**KRE2 (Glycolipid 2-alpha-mannosyltransferase) in Saccharomyces cerevisiae**

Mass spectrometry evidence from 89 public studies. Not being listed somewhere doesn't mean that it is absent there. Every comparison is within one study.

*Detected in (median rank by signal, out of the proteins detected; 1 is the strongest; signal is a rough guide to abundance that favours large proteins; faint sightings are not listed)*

cultured cells: rank 800 of 3100 (78 studies, middle half 690 to 1100)
colonies: rank 880 of 2500 (1 study)

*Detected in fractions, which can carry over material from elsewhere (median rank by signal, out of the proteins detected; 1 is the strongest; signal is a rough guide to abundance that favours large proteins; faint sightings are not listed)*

cultured cells, carbonate-washed membranes: rank 79 of 2900 (1 study)
cultured cells, ER membranes, Elo3 immunoisolation: rank 86 of 2100 (1 study)
cultured cells, 12,000 g pellet: rank 210 of 3600 (1 study)
cultured cells, 24,000 g pellet: rank 220 of 3400 (1 study)
cultured cells, crude membranes: rank 310 of 3500 (1 study)
cultured cells, ER membranes, Rtn1 immunoisolation: rank 230 of 1600 (1 study)
cultured cells, vacuolar membrane: rank 310 of 2600 (1 study)
cultured cells, 6,000 g pellet: rank 500 of 4000 (1 study)
cultured cells, insoluble fraction: rank 440 of 3000 (2 studies, 310 to 570)
cultured cells, 78,000 g pellet: rank 430 of 2800 (1 study)
cultured cells, vacuoles: rank 410 of 2100 (1 study)
cultured cells, 1,000 g pellet: rank 700 of 3900 (1 study)
cultured cells, mitochondria: rank 660 of 2900 (2 studies, 500 to 830)
cultured cells, 3,000 g pellet: rank 780 of 3900 (1 study)
cultured cells, nucleus: rank 1000 of 3400 (1 study)

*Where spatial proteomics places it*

Golgi apparatus: yeast cells
golgi apparatus: yeast cells

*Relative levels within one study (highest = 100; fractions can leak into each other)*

fractions of cultured cells: carbonate-washed membranes 100, ER membranes, Rtn1 immunoisolation 98, crude membranes 40, whole 14
fractions of cultured cells: 12,000 g pellet 100, 24,000 g pellet 96, 6,000 g pellet 50, 1,000 g pellet 36, down to cytosol 2

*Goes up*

PMR1 deletion vs wild type — Saccharomyces cerevisiae cells grown on synthetic minimal glucose medium for 24 h — 1.3× (n=3)

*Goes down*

42 °C for 60 min vs 25 °C, Hsf1-depleted Msn2/4-deleted cells — Saccharomyces cerevisiae cells — 1.5× (n=3)
37 °C for 60 min vs 25 °C, Hsf1-depleted Msn2/4-deleted cells — Saccharomyces cerevisiae cells — 1.9× (n=3)
Hsf1 depletion with Msn2/Msn4 deletion vs wild type, at 37 °C for 60 min — Saccharomyces cerevisiae cells — 2× (n=3)
spe1 deletion vs wild type, both under 6 h nitrogen starvation — Saccharomyces cerevisiae BY4741 yeast cells — 1.5× (n=4)
shaking vs static culture — Saccharomyces cerevisiae yeast cells grown in YPD medium — 1.7× (n=3)
atg13 deletion vs wild type, both under nitrogen starvation — Saccharomyces cerevisiae W303-derived yeast cells — 1.6× (n=3)
desiccated and rehydrated soluble fraction vs total lysate — clarified lysate of Saccharomyces cerevisiae BY4742 cells from log-phase culture — 2.9× (n=3)

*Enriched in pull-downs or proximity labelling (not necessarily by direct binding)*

ALFA-tagged Lcb1 pull-down vs untagged control pull-down — anti-ALFA pull-downs from Saccharomyces cerevisiae cells — 3× (n=3)
ALFA-tagged Lcb1 lacking transmembrane helix 1 pull-down vs untagged control pull-down — anti-ALFA pull-downs from Saccharomyces cerevisiae cells — 2.4× (n=3)
V5-Pdr3 pull-down vs untagged control, both under import stress — anti-V5 pull-downs of V5-Pdr3 from W303 yeast cells vs anti-V5 pull-downs from W303 yeast cells (no V5 tag control) — quantified only in import stress (n=2)

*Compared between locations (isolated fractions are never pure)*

Elo3-isolated ER membranes vs whole cell lysate — Saccharomyces cerevisiae cells expressing Elo3 bait grown in SCD complete medium — 15× higher (n=3)
Rtn1-isolated ER membranes vs whole cell lysate — Saccharomyces cerevisiae cells expressing Rtn1 bait grown in SCD complete medium — 16× higher (n=3)